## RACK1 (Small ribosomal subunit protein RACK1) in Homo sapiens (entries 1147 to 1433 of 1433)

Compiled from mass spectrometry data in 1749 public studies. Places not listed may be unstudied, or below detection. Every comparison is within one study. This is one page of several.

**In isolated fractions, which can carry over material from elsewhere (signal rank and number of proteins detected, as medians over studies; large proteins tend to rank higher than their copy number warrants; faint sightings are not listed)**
* HT-29 cells, extracellular vesicles	#280 of 2300 (1 study)
* SH-SY5Y cells, plasma membrane	#400 of 4600 (1 study)
* lung fibroblasts, extracellular matrix	#170 of 850 (1 study)
* NCI-H358 cells in decellularized lung scaffold, extracellular matrix extract (Homo sapiens with Rattus norvegicus)	#320 of 3000 (1 study)
* NCCIT cells, membranes	#340 of 3400 (1 study)
* MCF7 cells, cytosol	#170 of 810 (1 study)
* SK-OV-3 cells, extracellular vesicles	#200 of 1200 (1 study)
* H1299 cells, extracellular vesicles	#150 of 640 (1 study)
* substantia nigra, neuromelanin granules	#260 of 1800 (1 study)
* H1703 cells, culture medium	#200 of 1100 (1 study)
* breast cancer bone metastatic cells, Dact1 condensates	#200 of 1100 (1 study)
* SW1573 cells, culture medium	#190 of 970 (1 study)
* Huh7 cells, cytoplasm	#470 of 5700 (1 study)
* iPSC-derived cortical neurons, insoluble fraction	#360 of 3200 (1 study)
* H1975 cells, culture medium	#220 of 1200 (1 study)
* glioblastoma cells, culture medium	#310 of 2300 (2 studies, 280 to 340)
* U2OS cells, mitochondrial membranes	#380 of 3600 (1 study)
* SUP-B15 cells, cell surface	#310 of 2300 (1 study)
* PANC-1 cells, cell surface	#240 of 1400 (1 study)
* trophectoderm stem cells, extracellular vesicles	#310 of 2300 (1 study)
* HCC4006 cells, culture medium	#190 of 850 (1 study)
* liver, RIPA-soluble fraction	#310 of 2200 (1 study)
* COLO 205 cells, culture medium	#320 of 2200 (1 study)
* lung, soluble fraction	#320 of 2300 (1 study)
* H1650 cells, culture medium	#180 of 730 (1 study)
* HCT116 cells, mitochondria	#350 of 2700 (1 study)
* H522 cells, culture medium	#240 of 1300 (1 study)
* HaCaT cells, culture medium	#200 of 890 (2 studies, 180 to 230)
* REH cells, cell surface	#330 of 2300 (1 study)
* brain microvascular endothelial cells, extracellular vesicles (Homo sapiens with Escherichia coli)	#240 of 1200 (1 study)
* MRC-5 cells, membranes	#300 of 1800 (2 studies, 250 to 350)
* HEK293 cells, mitochondria	#410 of 3400 (5 studies, 120 to 500)
* HEK293 cells, exported nanoparticle-condensate complexes	#350 of 2500 (1 study)
* placenta, extracellular matrix	#230 of 1100 (1 study)
* H2228 cells, culture medium	#260 of 1300 (1 study)
* HEK293T cells, mitochondria	#380 of 2800 (2 studies, 230 to 520)
* MRC-5 cells, extracellular vesicles	#210 of 860 (2 studies, 180 to 230)
* HPDE cells, culture medium	#320 of 2000 (1 study)
* frontal cortex, sarkosyl-insoluble fraction	#330 of 2100 (1 study)
* neuroblastoma tumoroids, culture medium	#250 of 1200 (1 study)
* 3D bone model, culture medium	#350 of 2300 (1 study)
* MCF10A cells, extracellular vesicles	#330 of 2100 (1 study)
* HEK293T cells, REEP5-positive ER membrane vesicles	#440 of 3700 (1 study)
* SH-SY5Y cells, cell surface	#360 of 2300 (1 study)
* PANC-1 cells, extracellular vesicles	#380 of 2500 (1 study)
* SK-N-AS cells, plasma membrane	#490 of 4400 (1 study)
* REH cells, nucleus	#280 of 1400 (1 study)
* PLB-985 cells, extracellular vesicles	#300 of 1500 (1 study)
* monocyte-derived macrophages, culture medium	#230 of 930 (1 study)
* MDA-MB-231 cells, sheddome supernatant	#350 of 2100 (1 study)
* cerebral cortex, synaptoneurosomes	#570 of 5400 (1 study)
* SU-DHL-5 cells, chromatin	#450 of 3400 (1 study)
* Ewing sarcoma xenograft tumors, plasma membrane (Homo sapiens with Mus musculus)	#330 of 1800 (1 study)
* IMR-90 cells, lysosomes	#290 of 1300 (1 study)
* PLB-985 cells, extracellular vesicles (Homo sapiens with Aspergillus fumigatus)	#310 of 1500 (1 study)
* HEK293T cells, SEC61b-positive ER membrane vesicles	#330 of 1700 (1 study)
* fetal cortex cerebroids, soluble ECM fraction	#430 of 2800 (1 study)
* amniotic fluid, extracellular vesicles	#520 of 4100 (2 studies, 380 to 670)
* HCC4011 cells, culture medium	#240 of 850 (1 study)
* NB-EBC1 cells, plasma membrane	#580 of 5000 (1 study)
* H3255 cells, culture medium	#240 of 840 (1 study)
* colorectal cancer organoids, culture medium	#510 of 3700 (1 study)
* WI-26 fibroblasts, culture medium	#370 of 2000 (1 study)
* bronchoalveolar lavage fluid, depleted of abundant proteins	#350 of 1700 (1 study)
* dental pulp stem cells, culture medium	#410 of 2300 (1 study)
* plasma cells, cell surface	#510 of 3500 (1 study)
* Caco-2 cells, membranes	#440 of 2600 (1 study)
* HS-5 cells, culture medium	#380 of 1900 (1 study)
* MDA-MB-231 cells, nucleus	#590 of 4600 (1 study)
* HepG2 cells, culture medium	#290 of 1100 (1 study)
* keratinocytes, culture medium	#350 of 1600 (1 study)
* T24 cells, extracellular matrix	#260 of 880 (1 study)
* IMR-5 cells, plasma membrane	#590 of 4500 (1 study)
* retinal pigment epithelium, mitochondria-enriched fraction	#570 of 4100 (1 study)
* HBEC34-KT cells, culture medium	#640 of 5000 (1 study)
* LN-308 cells, culture medium	#290 of 1100 (1 study)
* liver, RIPA-insoluble fraction	#360 of 1600 (1 study)
* fibroblasts, cytosol	#710 of 6100 (1 study)
* RL95-2 cells, extracellular vesicles	#350 of 1400 (1 study)
* retina, RIPA buffer extract	#630 of 4600 (1 study)
* RPE-1 cells, cell-derived extracellular matrix	#320 of 1200 (1 study)
* cancer-associated myofibroblasts, culture medium	#300 of 1000 (1 study)
* fibroblasts, cytosol (Homo sapiens with Murine respirovirus)	#730 of 5900 (1 study)
* foreskin fibroblasts, nucleus	#630 of 4500 (1 study)
* NLF cells, plasma membrane	#640 of 4300 (1 study)
* KU812 cells, RNA-binding proteome	#360 of 1400 (1 study)
* Kelly cells, plasma membrane	#560 of 3400 (1 study)
* Jurkat cells, SMA-resistant membranes	#380 of 1500 (1 study)
* aorta, anion exchange late peak	#410 of 1700 (1 study)
* HF-TERT fibroblasts, cell surface (Homo sapiens with human cytomegalovirus)	#420 of 1700 (1 study)
* HAP1 cells, nucleus	#500 of 2400 (1 study)
* iPSC-derived astrocytes, culture medium	#580 of 3100 (1 study)
* Huh7 cells, nucleus	#680 of 4200 (1 study)
* aorta, whole extract	#480 of 2000 (1 study)
* lung, insoluble fraction	#410 of 1400 (1 study)
* spinal cord, synaptoneurosomes	#850 of 5500 (1 study)
* BxPC-3 cells, culture medium	#580 of 2600 (1 study)
* aorta, heparin cation exchange peak	#510 of 1900 (1 study)
* cerebral cortex, sarkosyl-insoluble fraction	#500 of 1800 (1 study)
* K562 cells, mitochondria insoluble fraction	#610 of 2700 (1 study)
* skin, amyloid fibril extract	#520 of 1900 (1 study)
* fibroblasts, mitochondria	#590 of 2300 (1 study)
* ascites, extracellular vesicles	#650 of 2400 (2 studies, 470 to 820)
* N/TERT keratinocytes, cell surface	#710 of 2800 (1 study)
* white matter, extracellular vesicles	#800 of 3500 (1 study)
* SH-SY5Y cells, mitochondria	#740 of 3000 (1 study)
* mesenchymal stromal cells, extracellular vesicles	#640 of 2200 (1 study)
* metastatic melanoma tissue, extracellular vesicles	#1100 of 6000 (1 study)
* iPSC-derived astrocytes, extracellular vesicles	#840 of 3600 (1 study)
* fetal cortex cerebroids, insoluble extracellular matrix fraction	#720 of 2500 (1 study)
* MDA-MB-231 cells, membranes	#990 of 4300 (1 study)
* HEK293T cells, lysosomes	#790 of 2700 (1 study)
* IMR-90 cells, soluble fraction	#1400 of 7100 (1 study)
* iPSC-derived astrocytes, extracellular vesicles (Homo sapiens with JC polyomavirus)	#990 of 3600 (1 study)
* glioblastoma cells, mitochondria-associated membranes	#1400 of 7500 (1 study)

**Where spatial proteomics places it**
* ribosome	Flp-In 293 cells, U2OS cells, SGBS adipocytes, THP-1 cells, iNeurons, CFBE41o- cells
* cytoplasm	MRC-5 cells, fibroblasts, HCT116 cells
* dense cytosol	MRC-5 cells, fibroblasts

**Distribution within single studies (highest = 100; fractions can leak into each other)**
* induced pluripotent stem cells 100, neural progenitor cells 48, cortical neurons 44
* EBV B lymphoblastoid cells cell surface 100, KOPN-8 cells cell surface 65, RS4;11 cells cell surface 52, BEL-1 cells cell surface 40, down to REH cells cell surface 18
* HL-60 cells 100, SD-1 cells 89, U-937 cells 89, KG-1 cells 86, down to SET-2 cells 32
* SU.86.86 cells 100, KYSE-270 cells 68, COR-L24 cells 48, TT cells 33
* fractions of trophectoderm stem cells: nanovesicles 100, whole 69, extracellular vesicles 32
* pancreatic stellate cells 100, PANC-1 and stellate cell co-culture 39, PANC-1 cells 34
* pancreatic stellate cells 100, PANC-1 and stellate cell co-culture 52, PANC-1 cells 46
* bone marrow reticulocytes 100, reticulocytes 23
* fractions of neural stem cells: whole 100, cytosol 99, nucleus 45
* fractions of MDA-MB-231 cells: small extracellular vesicles 100, blebbisomes 38, motile vesicles 31, large extracellular vesicles 20

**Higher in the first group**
* PeS-9 (4 µM, 48 h) vs DMSO vehicle [human 22Rv1 prostate cancer cells]: 1.8× (n=3)
* riboflavin-deficient vs 1 µM riboflavin medium, 96 h [human A375 melanoma cells]: 1.6× (n=5)
* riboflavin-deficient vs 1 µM riboflavin medium, 144 h [human A375 melanoma cells]: 2.2× (n=5)
* EBV infection (2 days) vs uninfected [primary B cells isolated from human peripheral blood and cultured]: 1.8× (n=3)
* EBV infection (4 days) vs uninfected [primary B cells isolated from human peripheral blood and cultured]: 1.4× (n=3)
* EBV infection (7 days) vs uninfected [primary B cells isolated from human peripheral blood and cultured]: 1.3× (n=3)
* active MSC-EV preparations vs platelet lysate EV control [extracellular vesicles from conditioned medium of human bone marrow mesenchymal stromal cells vs extracellular vesicles prepared from unconditioned platelet lysate-supplemented culture medium]: 2× (n=3)
* bone marrow (immature) reticulocytes vs circulating reticulocytes [human bone marrow reticulocytes vs human circulating reticulocytes isolated from peripheral blood]: 4× (n=4)
* SARS-CoV-2 infection (24 h) vs mock [human Calu-3 cells]: 1.4× (n=3)
* colon tumour vs non-tumour mucosa [extracellular vesicles isolated from the interstitium of human colon tissue]: 1.8× (n=10)
* V8 protease (24 h) vs vehicle control [culture medium of human HaCaT keratinocytes]: 2× (n=5)
* Httex1 72Q vs Httex1 16Q [urea-soluble insoluble fraction of human HEK293 cells transfected with huntingtin exon 1 constructs]: 2.3× (n=3)
* Httex1 72Q-GFP vs GFP alone [urea-soluble insoluble fraction of human HEK293 cells transfected with huntingtin exon 1 constructs]: 2.9× (n=3)
* GTPBP8 knockout vs wild type [mitochondria isolated from human HEK293 cells]: 1.7× (n=3)
* MG132 vs DMSO in cysteine-free medium [human HEK293T cells]: 2.7× (n=4)
* FAM134A/B/C, TEX264 and CCPG1 quintuple knockout vs wild type [day-12 induced neurons derived from human H9 embryonic stem cells]: 1.6× (n=3)
* CCPG1 loss added to FAM134A/B/C and TEX264 quadruple knockout (quintuple vs quadruple knockout) [day-12 induced neurons derived from human H9 embryonic stem cells]: 1.6× (n=3)
* ATG12 knockout vs wild type [day-12 induced neurons derived from human H9 embryonic stem cells]: 2× (n=3)
* aneurysm tissue without thrombus vs control aorta [infrarenal abdominal aorta tissue from human adults]: 1.8× (n=5)
* TNFα and IL-1β stimulation (14 days) vs unstimulated [small extracellular vesicles from the supernatant of human iPSC-derived astrocytes]: 1.7× (n=5)
* lung adenocarcinoma vs matched adjacent normal lung [surgically resected lung tissue from lung adenocarcinoma patients]: 1.7× (n=22)
* fibrotic uninvolved airways vs non-fibrotic control airways [airway cells laser-microdissected from human lung tissue sections]: 1.7× (n=6)
* fibrotic honeycomb airways vs non-fibrotic control airways [airway cells laser-microdissected from human lung tissue sections]: 1.7× (n=6)
* CPYPP (10 µM, 24 h) vs untreated [human MDA-MB-435 cells]: 2.2× (n=2)
* formalin-fixed paraffin-embedded vs fresh frozen preservation [WHO grade I meningioma tumour tissue from patients]: 2× (n=8)
* interleukin-4 (M2a polarisation) vs M-CSF-only control [surface proteins of human monocyte-derived macrophages differentiated in culture from CD14+ blood monocytes]: 2.1× (n=2)
* 48 h after enzymatic dissociation vs undissociated monolayer [human induced pluripotent stem cell-derived retinal pigment epithelium monolayers]: 1.3× (n=3)
* lesional vs normally looking skin of psoriasis patients [skin biopsies of human volunteers and psoriasis patients]: 1.6× (n=5)
* 7 days after wounding vs 1 day after wounding [full-thickness skin biopsies from leg wounds of healthy older adults]: 1.4× (n=14)
* semantic dementia vs non-demented controls [laser-microdissected grey matter of temporal cortex from human post-mortem brain]: 1.5× (n=22)
* Sertoli cell only syndrome vs obstructive azoospermia with normal spermatogenesis [formalin-fixed paraffin-embedded testis biopsies from men with azoospermia]: 1.6× (n=9)

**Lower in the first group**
* vemurafenib (24 h) vs untreated [human A375 melanoma cells]: 1.7× (n=3)
* osteogenic induction for 14 days vs growth medium (day 0), mock control cells [human ASC/TERT1 adipose-derived mesenchymal stem cells carrying an empty vector]: 1.5× (n=3)
* TWS119 (7 µmol/L) vs DMSO [chronically stimulated human primary CD8+ T cells expanded in culture]: 1.5× (n=3)
* day 25 vs day 0 of differentiation [human cerebral organoids derived from stem cells]: 1.5× (n=4)
* day 43 vs day 0 of differentiation [human cerebral organoids derived from stem cells]: 1.4× (n=4)
* day 70 vs day 0 of differentiation [human cerebral organoids derived from stem cells]: 1.6× (n=4)
* day 120 vs day 0 of differentiation [human cerebral organoids derived from stem cells]: 1.7× (n=4)
* wild-type anastellin (30 µM, 24 h) vs untreated [conditioned basal media from primary human coronary artery smooth muscle cells]: 2.4× (n=3)
* L37AY40A mutant anastellin (30 µM, 24 h) vs untreated [conditioned basal media from primary human coronary artery smooth muscle cells]: 1.8× (n=3)
* cortical organoids (IDMA medium) vs undifferentiated iPSCs [10-week cortical organoids differentiated from human induced pluripotent stem cells vs human induced pluripotent stem cells (UCLiOO017-A-1 line)]: 2.1× (n=3)
* 30 days of differentiation vs undifferentiated stem cells [human neocortex-derived neuroepithelial stem cell cultures]: 1.6× (n=3)
* 120 days of differentiation vs undifferentiated stem cells [human neocortex-derived neuroepithelial stem cell cultures]: 1.5× (n=2)
* embryoid bodies vs iPSCs [embryoid bodies differentiated from human hi12 iPSCs vs human hi12 induced pluripotent stem cells]: 1.4× (n=3)
* UVA irradiation (7 days) vs unirradiated [primary normal human epidermal keratinocytes (NHEK) expanded in culture]: 1.7× (n=3)
* neoplastic parenchyma vs histologically healthy acinar parenchyma [microdissected parenchymal regions of pancreas from pancreatic ductal adenocarcinoma patients]: 2.3× (n=9)
* MRPS27 knockout vs wild type [human HEK293 cells]: 2× (n=4)
* MRPS31 knockout vs wild type [human HEK293 cells]: 3.1× (n=4)
* day 12 of hepatogenic differentiation vs day 0 undifferentiated [human induced pluripotent stem cells undergoing hepatogenic differentiation]: 2× (n=4)
* day 12 of HC3X differentiation vs day 0 undifferentiated [human induced pluripotent stem cells undergoing hepatogenic differentiation]: 2.2× (n=4)
* day 20 of HC3X differentiation vs day 0 undifferentiated [human induced pluripotent stem cells undergoing hepatogenic differentiation]: 2.7× (n=4)
* HCMV infection (48 h) vs mock, in wild-type cells [human HFF-1 foreskin fibroblasts]: 1.5× (n=4)
* poliovirus (3 h) vs mock [polysomes isolated from human Huh7 cells]: 2.5× (n=3)
* poliovirus (4 h) vs mock [polysomes isolated from human Huh7 cells]: 2.5× (n=3)
* day 7 vs day 0 of differentiation [human imBMEP-A immortalized bone marrow erythroid progenitor cells]: 1.8× (n=8)
* induced hepatocytes vs iPSCs, both control [induced hepatocytes differentiated from human iPSCs in culture vs human induced pluripotent stem cells]: 1.8× (n=5)
* Ngn2-induced neurons (18 days) vs hiPSCs [human hiPSC-derived Ngn2-induced neurons vs human hiPSCs]: 4.1× (n=2)
* differentiation time point 10 vs time point 1 [human iPSC-derived NGN2-induced glutamatergic neurons]: 2.8× (n=2)
* day 4 vs day 0 of neuronal differentiation [H9 human embryonic stem cells differentiating into induced neurons by NGN2 induction]: 1.5× (n=2)
* day 6 vs day 0 of neuronal differentiation [H9 human embryonic stem cells differentiating into induced neurons by NGN2 induction]: 1.7× (n=2)
* day 8 vs day 0 of neuronal differentiation [H9 human embryonic stem cells differentiating into induced neurons by NGN2 induction]: 1.5× (n=2)
* day 10 vs day 0 of neuronal differentiation [H9 human embryonic stem cells differentiating into induced neurons by NGN2 induction]: 1.5× (n=2)
* day 12 vs day 0 of neuronal differentiation [H9 human embryonic stem cells differentiating into induced neurons by NGN2 induction]: 1.6× (n=2)
* 9 days of differentiation vs undifferentiated iPSCs [human iPSC-derived NGN2-induced glial-free excitatory neurons (igNeurons) differentiated from iPSCs]: 3.4× (n=3)
* day 40 neurons vs undifferentiated iPSCs [human iPSC-derived NGN2-induced glial-free excitatory neurons (igNeurons) differentiated from iPSCs]: 5.2× (n=3)
* day 7 of neuronal induction vs undifferentiated iPSCs [human iPSC-derived cells carrying doxycycline-inducible NGN2, cultured feeder-free]: 2.6× (n=3)
* day 14 of neuronal induction vs undifferentiated iPSCs [human iPSC-derived cells carrying doxycycline-inducible NGN2, cultured feeder-free]: 3.1× (n=3)
* day 60 vs day 5 of maturation, wild type [human iPSC-derived cardiomyocytes]: 2.3× (n=3)
* day 60 vs day 5 of maturation, cTnC D65A mutant [human iPSC-derived cardiomyocytes]: 1.7× (n=3)
* day 17 of differentiation vs day 0 [human induced pluripotent stem cells differentiated into keratinocytes in culture]: 1.7× (n=5)
* day 7 of neuronal differentiation vs undifferentiated iPSCs [human KOLF2.1J iPSCs differentiated into neurons in culture]: 1.7× (n=5)
* day 10 of neuronal differentiation vs undifferentiated iPSCs [human KOLF2.1J iPSCs differentiated into neurons in culture]: 1.6× (n=5)
* day 14 of neuronal differentiation vs undifferentiated iPSCs [human KOLF2.1J iPSCs differentiated into neurons in culture]: 1.8× (n=5)
* day 21 of neuronal differentiation vs undifferentiated iPSCs [human KOLF2.1J iPSCs differentiated into neurons in culture]: 2× (n=5)
* day 28 of neuronal differentiation vs undifferentiated iPSCs [human KOLF2.1J iPSCs differentiated into neurons in culture]: 2.2× (n=5)
* day 5 vs day 0 of doxycycline-induced NGN3 differentiation [human NGN3-inducible iPSC-derived neurons (NGN3m line) differentiated in culture]: 2.1× (n=3)
* day 4 of differentiation vs day 0 iPSCs [human Ff-I01 iPSCs differentiated into hepatocyte-like cells in 2D culture]: 1.3× (n=2)
* day 7 of differentiation vs day 0 iPSCs [human Ff-I01 iPSCs differentiated into hepatocyte-like cells in 2D culture]: 1.9× (n=3)
* day 9 of differentiation vs day 0 iPSCs [human Ff-I01 iPSCs differentiated into hepatocyte-like cells in 2D culture]: 1.5× (n=3)
* day 11 of differentiation vs day 0 iPSCs [human Ff-I01 iPSCs differentiated into hepatocyte-like cells in 2D culture]: 1.7× (n=3); this study has 2 more such comparisons
* differentiation day 1 (24 h) vs proliferating myoblasts (day -1) [immortalized human KM155C25 skeletal muscle satellite cells]: 1.4× (n=3)
* differentiation day 2 (48 h) vs proliferating myoblasts (day -1) [immortalized human KM155C25 skeletal muscle satellite cells]: 1.4× (n=3)
* differentiation day 3 (72 h) vs proliferating myoblasts (day -1) [immortalized human KM155C25 skeletal muscle satellite cells]: 1.7× (n=3)
* differentiation day 4 (96 h) vs proliferating myoblasts (day -1) [immortalized human KM155C25 skeletal muscle satellite cells]: 1.9× (n=3)
* RUNX1 depletion vs control [RNA-crosslinked protein interphase (OOPS) from human KU812 cells]: 1.5× (n=3)
* day 15 of differentiation vs day 0, wild type [human LUHMES cells differentiated towards neurons in culture]: 2.4× (n=3)
* palbociclib (7 days) vs DMSO, in serum-containing medium [human MDA-MB-231 breast cancer cells]: 1.5× (n=2)
* differentiation time point 10 vs time point 1 [human iPSC-derived patterned motor neurons]: 2.6× (n=2)
* neural progenitor cells vs pluripotent stem cells [neural progenitor cells differentiated from human induced pluripotent stem cells vs human induced pluripotent stem cells]: 2× (n=6)
* pancreatic ductal adenocarcinoma vs normal [formalin-fixed paraffin-embedded pancreas tissue from people]: 2.5× (n=9)
* crenolanib vs PDGFB [conditioned medium of human pancreatic stellate cells]: 1.5× (n=3)
* 500 nM brequinar (7 days) vs DMSO [human PaTu-8902 pancreatic cancer cells]: 1.5× (n=3)
* 5 uM brequinar (7 days) vs DMSO [human PaTu-8902 pancreatic cancer cells]: 1.9× (n=3)
* 5 uM brequinar (24 h) vs DMSO [human PaTu-8988T pancreatic cancer cells]: 1.5× (n=3)
* day 3 vs day 0 of neuronal induction, 2D culture [human ReNcell neural stem cells differentiated into neurons]: 1.3× (n=2)
* day 8 vs day 0 of neuronal induction, 2D culture [human ReNcell neural stem cells differentiated into neurons]: 1.7× (n=2)
* day 18 vs day 0 of neuronal induction, 2D culture [human ReNcell neural stem cells differentiated into neurons]: 1.5× (n=2)
* differentiated vs undifferentiated, wild type [human SH-SY5Y neuroblastoma cells]: 1.7× (n=3)
* retinoic acid in 10% FBS for 6 days vs undifferentiated [human SH-SY5Y neuroblastoma cells]: 1.7× (n=3)
* retinoic acid then retinoic acid plus TPA in 10% FBS for 6 days vs undifferentiated [human SH-SY5Y neuroblastoma cells]: 1.6× (n=3)
* 8 days vs 0 min of differentiation [human pluripotent stem cells differentiating into cerebral organoids]: 1.4× (n=4)
* oxaliplatin vs untreated, both with scramble siRNA [human SW620 colorectal cancer cells]: 3.3× (n=3)
* oxaliplatin vs untreated, both with OGT knockdown [human SW620 colorectal cancer cells]: 2.7× (n=3)
* DON vs untreated [human U1 promonocytic cells latently infected with HIV-1]: 1.4× (n=3)
* DON plus prostratin vs untreated [human U1 promonocytic cells latently infected with HIV-1]: 1.6× (n=3)
* temozolomide for 6 days vs untreated [human U251 glioblastoma cells under continuous temozolomide treatment]: 1.9× (n=5)
* temozolomide for 10 days vs untreated [human U251 glioblastoma cells under continuous temozolomide treatment]: 1.6× (n=5)
* DON vs untreated [human U937 promonocytic cells]: 1.3× (n=3)
* DON plus prostratin vs untreated [human U937 promonocytic cells]: 1.4× (n=3)
* severe obesity vs non-obese controls [visceral abdominal adipose tissue of adults]: 1.7× (n=16)
* TA shRNA knockdown vs no knockdown, both with doxycycline for 9 days [human WaGa Merkel cell carcinoma cells]: 1.6× (n=3)

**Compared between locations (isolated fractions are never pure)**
* primary adipocytes vs stromal vascular fraction [Homo sapiens]: 1.6× lower (n=7)
* density fraction 7 (mitochondria-enriched EVs) vs fraction 4 (endo-lysosomal-enriched EVs) [extracellular vesicles isolated by density gradient from postmortem brain tissue of individuals with Alzheimer's disease]: 2× higher (n=8)
* density fraction 8 vs fraction 1 [extracellular vesicles isolated by density gradient from postmortem brain tissue of individuals with Alzheimer's disease]: 2.8× higher (n=5)
* immune-enriched vs tumor-enriched cellular neighborhood [archival FFPE triple-negative breast cancer tissue, laser-microdissected cellular neighborhoods]: 1.6× lower (n=4)
* P1 subpopulation vs unfractionated bulk sEVs [Homo sapiens cardiac progenitor cells extracellular vesicles]: 1.5× lower (n=4)
* nucleus vs cytosol, resting cells [Homo sapiens CD4+ T cells]: 3.7× lower (n=3)
* membrane/organelle fraction vs cytosol, resting cells [Homo sapiens CD4+ T cells]: 1.8× lower (n=3)
* nucleus vs cytoplasm in mock-infected cells [Homo sapiens cultured cells]: 2.9× higher (n=4)
* cultured fibroblasts vs cultured keratinocytes [Homo sapiens]: 1.7× higher (n=5)
* supermeres vs extracellular vesicle pellet, 2D culture [conditioned medium of human DiFi colorectal cancer cells]: 3.8× lower (n=3)
* supermeres vs extracellular vesicle pellet, 3D culture [conditioned medium of human DiFi colorectal cancer cells]: 4.1× lower (n=3)
* non-vesicular fraction vs small EVs [conditioned medium of human DiFi colorectal cancer cells grown in a 3D hollow-fiber bioreactor]: quantified only in Non-vesicular (n=4)
* nuclear vs cytoplasmic fraction, mock-infected [Homo sapiens foreskin fibroblasts]: 4.4× lower (n=3)
* nuclear fraction vs cytoplasmic fraction [Homo sapiens HEK293F cells]: 1.8× lower (n=4)
* neurites vs somata, wild-type ZNF804A [Homo sapiens iPSC-derived cortical neurons]: 2× lower (n=5)
* 100,000 g pellet vs 10,000 g pellet [extracellular vesicles from conditioned medium of human Jurkat cells]: 1.8× lower (n=3)
* low-density vs normal-density neutrophils, both from G-CSF-treated donors [Homo sapiens]: 2.8× higher (n=6)
* low-density vs normal-density neutrophils, both after surgery [Homo sapiens]: 3.2× higher (n=4)
* MoVes vs small EVs [extracellular vesicles from human MDA-MB-231 breast cancer cells]: 3.1× lower (n=3)
* nucleus vs whole cell input [human neural stem cells]: 2.2× lower (n=4)
* nucleus vs cytosol [human neural stem cells]: 2.2× lower (n=4)
* islets vs exocrine tissue, non-pregnant [Homo sapiens]: 2.3× lower (n=6)
* PC3 vs 22RV1 cells, both vehicle controls in full medium [Homo sapiens]: 2.6× higher (n=2)
* RKO cells vs iPSCs [Homo sapiens]: 1.4× higher (n=3)
* spinal cord vs cerebral cortex [formalin-fixed paraffin-embedded mid-gestation human fetal brain tissue (14-16 gestational weeks)]: 1.9× lower (n=6)
* small extracellular vesicles vs cell lysate [human SW480 colorectal cancer cells]: 3.5× lower (n=3)
* large extracellular vesicles vs cell lysate [human SW480 colorectal cancer cells]: 3.1× lower (n=3)
* small extracellular vesicles vs cell lysate [human SW620 colorectal cancer cells]: 8.3× lower (n=3)
* large extracellular vesicles vs cell lysate [human SW620 colorectal cancer cells]: 4.5× lower (n=3)
* extracellular vesicles vs whole cell lysate [Homo sapiens trophectoderm stem cells]: 1.8× lower (n=6)
* whole adipose tissue vs stromal vascular fraction [Homo sapiens]: 1.7× lower (n=7)

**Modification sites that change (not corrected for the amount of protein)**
* K130 acetylation (P63244): HDAC3 knockout with catalytically inactive HDAC3 vs wild type [human HAP1 cells]: 1.4× lower (n=3)
* K172 acetylation (P63244): HDAC3 knockout with catalytically inactive HDAC3 vs wild type [human HAP1 cells]: 1.6× lower (n=3)
* K183 acetylation (P63244): HDAC3 knockout with catalytically inactive HDAC3 vs wild type [human HAP1 cells]: 1.3× lower (n=3)
* K185 acetylation (P63244): HDAC3 knockout with catalytically inactive HDAC3 vs wild type [human HAP1 cells]: 1.4× lower (n=3)
* K271 acetylation (P63244): HDAC3 knockout with catalytically inactive HDAC3 vs wild type [human HAP1 cells]: 1.4× lower (n=3)
* K44 ubiquitination (diGly remnant on lysine) (P63244): CCNF knockout vs wild type [human SH-SY5Y cells]: 1.8× lower (n=4)
* S161 phosphorylation (P63244): 10% serum (10 min) vs untreated [human DLD-1 cells]: 3.9× lower (n=4)
* S276 phosphorylation (P63244): monkeypox virus infection (24 h) vs mock [human foreskin fibroblast HFF-1 cells]: quantified only in MPXV 24 h (n=5)
* S276 phosphorylation (P63244): vvDD-IL2 vaccinia virus infection vs mock [human PANC-1 pancreatic carcinoma cells]: 4× higher (n=4)
* S278 phosphorylation (P63244): vvDD-IL2 vaccinia virus infection vs mock [human PANC-1 pancreatic carcinoma cells]: 6.2× higher (n=4)
* T2 phosphorylation (P63244): vvDD-IL2 vaccinia virus infection vs mock [human PANC-1 pancreatic carcinoma cells]: 2× higher (n=4)
* T277 phosphorylation (P63244): vvDD-IL2 vaccinia virus infection vs mock [human PANC-1 pancreatic carcinoma cells]: 2.8× higher (n=4)
* T316 phosphorylation (P63244): 30 min anti-IgM stimulation vs unstimulated, both with DMSO solvent [human BL-2 Burkitt lymphoma cells]: 1.6× higher (n=2)
* T316 phosphorylation (P63244): vvDD-IL2 vaccinia virus infection vs mock [human PANC-1 pancreatic carcinoma cells]: 2.1× higher (n=4)
* T6 phosphorylation (P63244): 10% serum (10 min) vs untreated [human ML-1 cells]: 2.2× lower (n=4)
* T96 phosphorylation (P63244): 10% serum (10 min) vs untreated [human HepG2 cells]: 46× higher (n=4)
* Y228 phosphotyrosine (P63244): ETC-159 (56 h) vs vehicle [orthotopic xenograft tumours of human HPAF-II pancreatic cancer cells in NSG mice]: quantified only in vehicle (n=5)